GRAP2 – GRB2-related adapter protein 2 in Homo sapiens

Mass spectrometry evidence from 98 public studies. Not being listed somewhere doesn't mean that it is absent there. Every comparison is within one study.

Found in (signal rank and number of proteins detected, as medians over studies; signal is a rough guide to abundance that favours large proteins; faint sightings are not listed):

CD8+ CAR-T cells	rank 470 of 6400 (1 study)
induced regulatory T cells	rank 360 of 3500 (1 study)
naive T cells	rank 540 of 5400 (1 study)
platelets	rank 440 of 3100 (7 studies, 350 to 1800)
skin-derived mast cells	rank 510 of 4100 (1 study)
CD4+CCR6+ T cells	rank 570 of 5000 (1 study)
thymus	rank 470 of 3100 (1 study)
conventional CD4+ T cells	rank 480 of 3000 (1 study)
CD4+ T cells	rank 790 of 7700 (3 studies, 500 to 3000)
UT-7 cells	rank 710 of 5900 (1 study)
memory T cells	rank 690 of 5500 (1 study)
blood serum	rank 350 of 1300 (1 study)
CD3+ T cells	rank 530 of 3100 (1 study)
activated CD4+ T cells	rank 610 of 3400 (1 study)
blood platelets	rank 550 of 2600 (4 studies, 340 to 590)
umbilical cord blood	rank 520 of 2200 (1 study)
CD8+ T cells	rank 540 of 2400 (4 studies, 450 to 1500)
regulatory T cells	rank 660 of 3100 (1 study)
CD8+ T cell clones	rank 630 of 2800 (1 study)
MOLT-4 cells	rank 980 of 5600 (2 studies, 820 to 1100)
HSB-2 cells	rank 770 of 3300 (1 study)
peripheral blood mononuclear cells	rank 1100 of 6100 (4 studies, 590 to 1300)
T cells	rank 860 of 3700 (7 studies, 560 to 1800)
skin mast cells	rank 760 of 2900 (1 study)
LOUCY cells	rank 870 of 3600 (1 study)
adipose tissue mast cells	rank 790 of 3000 (1 study)
Jurkat cells	rank 1100 of 5900 (18 studies, middle half 760 to 1500)
ALL-SIL cells	rank 940 of 3300 (1 study)
KG-1a cells	rank 1500 of 6000 (1 study)
MEG-01 cells	rank 1700 of 7300 (2 studies, 910 to 2500)
T-ALL cells	rank 1400 of 4800 (2 studies, 930 to 1800)
HPB-ALL cells	rank 1100 of 3200 (1 study)
KARPAS-45 cells	rank 1200 of 3400 (1 study)
PEER cells	rank 1200 of 3400 (1 study)
MOLT-16 cells	rank 1400 of 3400 (1 study)
CCRF-CEM cells	rank 1500 of 3600 (1 study)
CD4+ CAR-T cells	rank 1800 of 5100 (1 study)
KG-1 cells	rank 2000 of 6000 (1 study)
spleen	rank 1600 of 3200 (1 study)
SD-1 cells	rank 2100 of 5700 (1 study)
P12-ICHIKAWA cells	rank 1700 of 3300 (1 study)
colon	rank 2300 of 4800 (1 study)
K562 cells	rank 2900 of 6900 (11 studies, middle half 2200 to 4000)
SET-2 cells	rank 2800 of 5900 (1 study)
tonsil	rank 3000 of 5000 (1 study)
jejunal enterocytes	rank 3500 of 6200 (1 study)
head and neck squamous cell carcinoma tumor	rank 4500 of 9200 (1 study)
melanoma	rank 4100 of 7300 (1 study)
pleura	rank 3600 of 5500 (1 study)
HMy2.C1R cells	rank 4300 of 7700 (1 study)
HEL92.1.7 cells	rank 3800 of 5800 (1 study)
jejunal mucosa	rank 4400 of 6400 (1 study)
colorectal tumor	rank 5600 of 10000 (1 study)
MCF-7 cells	rank 4900 of 7400 (1 study)
lymphoma cell lines	rank 6000 of 9100 (1 study)

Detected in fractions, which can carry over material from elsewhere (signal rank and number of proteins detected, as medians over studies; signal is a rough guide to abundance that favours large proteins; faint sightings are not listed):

Jurkat cells, nucleus	rank 48 of 1900 (1 study)
HEK293 cells, nucleus	rank 54 of 1200 (1 study)
KE-37 cells, centrosomes	rank 320 of 3000 (1 study)
MEG-01 cells, secretome	rank 540 of 2300 (1 study)
platelets, secretome	rank 510 of 1900 (1 study)
Jurkat cells, extracellular vesicles	rank 770 of 4100 (2 studies, 380 to 1200)

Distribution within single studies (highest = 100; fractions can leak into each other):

UT-7 cells 100, KG-1a cells 39, KG-1 cells 23, SD-1 cells 22, down to HEL92.1.7 cells 6
COG-LL-317 cells 100, TALL-104 cells 90, ALL-SIL cells 55, BE-13 cells 53, down to REH cells 8
Jurkat cells 100, K562 cells 70
Jurkat cells 100, HepG2 cells 1, K562 cells 1, RKO cells 1, down to HEK293 cells 1

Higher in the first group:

EBV infection (4 days) vs uninfected, in primary B cells isolated from human peripheral blood and cultured: 1.9-fold (n=3)
EBV infection (7 days) vs uninfected, in primary B cells isolated from human peripheral blood and cultured: 1.7-fold (n=3)
activated platelet-rich plasma vs platelet-poor plasma, in blood plasma fractions of elderly patients after depletion of abundant proteins: 14-fold (n=32)
14 days on 2D polystyrene vs day 0, in CD34-positive hematopoietic stem cells from mobilized peripheral blood of healthy donors, expanded in vitro: 2-fold (n=4)
14 days on 3D PDMS scaffolds vs day 0, in CD34-positive hematopoietic stem cells from mobilized peripheral blood of healthy donors, expanded in vitro: 2-fold (n=4)
Crohn's disease vs healthy control, in intestinal biopsies (ileum or colon) from newly diagnosed, treatment-naive patients and healthy controls: 2-fold (n=67)
lymphocyte-rich hepatocellular carcinoma vs adjacent normal tissue, in formalin-fixed paraffin-embedded liver tissue from patients with hepatocellular carcinoma: 2.4-fold (n=13)
autoimmune hepatitis vs metabolic dysfunction-associated steatotic liver disease, in liver tissue of adults: 1.7-fold (n=15)
classical Hodgkin lymphoma cells vs germinal centre B cells, in laser-microdissected cells from FFPE lymph node tissue of a patient with composite lymphoma: 3.2-fold (n=4, technical repeats)
reconditioning with whole blood vs decellularized, in tissue-engineered human veins: 2.9-fold (n=15)

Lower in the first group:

adrenocortical tumour vs normal adrenal tissue, in adrenal gland tissue from children: 1.5-fold (n=32)
EBV infection (2 days) vs uninfected, in primary B cells isolated from human peripheral blood and cultured: 1.4-fold (n=3)
neoplastic parenchyma vs histologically healthy acinar parenchyma, in microdissected parenchymal regions of pancreas from pancreatic ductal adenocarcinoma patients: 37-fold (n=9)
heat shock (0 h recovery) vs mock shock, in NP-40-soluble proteins of human K562 cells: 1.4-fold (n=3)
imatinib-resistant ImR vs parental K562, both drug-free, in human K562 chronic myeloid leukemia cells and their imatinib-resistant derivative ImR: 2.1-fold (n=4)
chronic vs acute stimulation at day 6, in in vitro stimulated primary human T cells: 2.4-fold (n=3)
chronic vs acute stimulation at day 8, in in vitro stimulated primary human T cells: 3.4-fold (n=3)

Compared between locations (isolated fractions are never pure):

nucleus vs cytosol, resting cells, in Homo sapiens CD4+ T cells: 4.2-fold lower (n=3)
membrane/organelle fraction vs cytosol, resting cells, in Homo sapiens CD4+ T cells: 3.1-fold lower (n=3)
100,000 g pellet vs 10,000 g pellet, in extracellular vesicles from conditioned medium of human Jurkat cells: 2.7-fold higher (n=3)
monocytes vs CD8+ T cells, in Homo sapiens: quantified only in CD8 T cells (n=4)

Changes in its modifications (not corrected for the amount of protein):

S159 phosphorylation (O75791): activation for 18 h vs unstimulated, in human Jurkat T cells: 1.8-fold lower (n=3)
S164 phosphorylation (O75791): SCF (8 min) vs untreated, in human skin-derived mast cells cultured from skin: 2.2-fold higher (n=3)
S164 phosphorylation (O75791): SCF (8 min) vs untreated, in human skin-derived mast cells cultured from foreskin tissue: 2.2-fold higher (n=3)
S236 phosphorylation (O75791): SCF (8 min) vs untreated, in human skin-derived mast cells cultured from skin: 3-fold higher (n=3)
S236 phosphorylation (O75791): SCF (30 min) vs untreated, in human skin-derived mast cells cultured from skin: 2.6-fold higher (n=3)
S236 phosphorylation (O75791): SCF (8 min) vs untreated, in human skin-derived mast cells cultured from foreskin tissue: 3-fold higher (n=3)
S236 phosphorylation (O75791): SCF (30 min) vs untreated, in human skin-derived mast cells cultured from foreskin tissue: 2.6-fold higher (n=3)
T262 phosphorylation (O75791): CRP-XL (10 µg/ml, 5 min) vs resting, in washed blood platelets from healthy adult volunteers: 1.3-fold higher (n=5)
T262 phosphorylation (O75791): activation for 15 min vs unstimulated, in human Jurkat T cells: 1.7-fold higher (n=3)
T262 phosphorylation (O75791): activation for 6 h vs unstimulated, in human Jurkat T cells: 1.7-fold higher (n=3)
T262 phosphorylation (O75791): SCF (8 min) vs untreated, in human skin-derived mast cells cultured from skin: 2.3-fold higher (n=3)
T262 phosphorylation (O75791): SCF (8 min) vs untreated, in human skin-derived mast cells cultured from foreskin tissue: 3.2-fold higher (n=3)
Y45 phosphotyrosine (O75791): CRP-XL (10 µg/ml, 5 min) vs resting, in washed blood platelets from healthy adult volunteers: 3.6-fold higher (n=5)
Y45 phosphorylation (O75791): SCF (8 min) vs untreated, in human skin-derived mast cells cultured from skin: quantified only in SCF 8 min (n=3)
Y45 phosphorylation (O75791): SCF (8 min) vs untreated, in human skin-derived mast cells cultured from foreskin tissue: quantified only in SCF 8 min (n=3)